# A0A287E2Q8 – Uncharacterized protein in Hordeum vulgare

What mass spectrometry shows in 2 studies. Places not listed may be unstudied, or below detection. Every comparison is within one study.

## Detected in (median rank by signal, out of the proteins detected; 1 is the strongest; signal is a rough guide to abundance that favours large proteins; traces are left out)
  root tip  #1100 of 3900 (1 study)
  shoot  #1200 of 1800 (1 study)
  root  #1300 of 1900 (1 study)

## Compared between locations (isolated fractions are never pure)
  Hordeum vulgare | shoot vs root, untreated | 1.8x higher (n=3)